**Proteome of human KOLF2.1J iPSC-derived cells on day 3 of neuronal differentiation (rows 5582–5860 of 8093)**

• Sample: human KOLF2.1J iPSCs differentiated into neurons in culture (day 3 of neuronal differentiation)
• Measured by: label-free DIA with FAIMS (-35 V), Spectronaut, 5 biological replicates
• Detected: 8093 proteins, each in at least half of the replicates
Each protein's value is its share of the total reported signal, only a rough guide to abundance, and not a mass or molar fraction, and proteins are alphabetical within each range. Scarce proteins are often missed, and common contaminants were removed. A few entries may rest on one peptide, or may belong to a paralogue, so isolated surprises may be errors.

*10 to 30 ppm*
• ABHD17B
• ACBD5
• ACTL6B
• ACTMAP
• AKAP10
• AKT1S1
• ALMS1
• AMPD2
• ANK1
• ANKRD11
• ANKRD13A
• ANXA4
• AP5B1
• ARHGAP27
• ARL2BP
• ARL5A
• ARNT
• ASXL2
• ATP11C
• BAG3
• BAG4
• BBS2
• BCAS2
• BDH1
• BEND5
• BMP1
• BMP2K
• BMPER
• BORCS5
• BRD9
• BRK1
• C11orf68
• CA2
• CADM2
• CAP2
• CARNMT1
• CASP2
• CCDC59
• CCDC82
• CCDC86
• CCS
• CDAN1
• CDC42EP2
• CENPF
• CENPI
• CEP85L
• CGN
• CHAF1B
• CHD9
• CLK3
• CLSTN3
• CNNM2
• COL26A1
• COMMD2
• COMMD6
• CPLX1
• CTBP1
• CTNNA2
• DAGLB
• DCAF15
• DCLK2
• DDX59
• DECR2
• DENND2A
• DEPDC1B
• DIP2C
• DLST
• DMWD
• DNA2
• DPY19L1
• DSP
• DTWD1
• DUSP19
• E2F6
• EEF1AKMT1
• EFNB3
• EFR3A
• EMILIN1
• EPHA1
• ETFDH
• FAM13A
• FAM169A
• FAM193A
• FAT1
• FBXO21
• FBXW9
• FHDC1
• FNBP1
• FOCAD
• FOXJ3
• FTH1
• FUCA1
• FYCO1
• GCA
• GEMIN6
• GOLGA5
• GOLGA7B
• GORASP1
• GPBP1
• GPBP1L1
• GPSM1
• GTPBP2
• GTSE1
• GUCY1B1
• HACD2
• HDAC5
• HIVEP1
• HPSE
• IFI16
• IGSF8
• ING2
• INTS8
• ITPK1
• ITPR2
• ITPRID2
• ITPRIP
• KBTBD7
• KCNB2
• KCTD10
• KCTD18
• KDM5D
• KDM7A
• KIAA1143
• KIAA1671
• KIFAP3
• LACTB
• LETMD1
• LIMK1
• LIPE
• LIPT2
• LRFN3
• LRRFIP1
• MALT1
• MAN2B2
• MDGA1
• MEX3B
• MFF
• MFSD14A
• MICU1
• MKKS
• MNAT1
• MRPL1
• MRPL33
• MRPL53
• MRTFA
• MTO1
• MTSS2
• MTX2
• MYL4
• MYO1E
• NANOS1
• NARF
• NEUROD4
• NF2
• NOTCH3
• ODF2
• OGFRL1
• OPLAH
• OXSM
• PALS1
• PCDH8
• PCGF3
• PDP2
• PEX7
• PFDN1
• PHF10
• PISD
• PKN3
• PKP4
• PLCB1
• PLPP3
• POLG2
• POLR2D
• POLR3B
• POU5F1
• PPIP5K1
• PPP1R35
• PPP2R5A
• PRDM10
• PREX2
• PRMT6
• PROSER1
• PROX1
• PTGES2
• R3HDM2
• RAB26
• RABEP1
• RAC2
• RBBP5
• RECQL5
• REXO1
• RHOU
• RNF130
• RNF146
• RPS6KA2
• RTN1
• RTN4R
• SAV1
• SCAMP1
• SECISBP2
• SELENOF
• SEPTIN5
• SERPINE2
• SESN2
• SEZ6L2
• SFRP2
• SH3PXD2A
• SHROOM2
• SIMC1
• SIRT3
• SLC25A20
• SLC25A29
• SLC30A1
• SLC38A7
• SLC39A6
• SNTB1
• SP1
• SPECC1
• SPHK2
• SPPL2B
• SPR
• STARD13
• STIM2
• STOM
• STX16
• SULF2
• SVBP
• SYNRG
• TADA2A
• TAF2
• TAF5
• TAMALIN
• TENT2
• TFDP1
• TIMM13
• TLE1
• TM7SF3
• TMEM237
• TMEM256
• TMT1B
• TOM1L1
• TOM1L2
• TOR3A
• TPCN1
• TRHDE
• TRIT1
• TRMT10A
• TRMT13
• TSKU
• TSPYL1
• TTC19
• TUBB4B
• TXNDC16
• UBN1
• UBXN8
• UNK
• VAMP8
• VASH2
• VPS52
• VRK3
• WBP2
• WDFY2
• WHR1
• XIAP
• XKR8
• XRCC3
• ZBTB2
• ZBTB39
• ZCCHC4
• ZFAND5
• ZFYVE19
• ZFYVE9
• ZNF106
• ZNF160
• ZNF385D
• ZNF445
• ZNF518A
• ZNF580
• ZNF646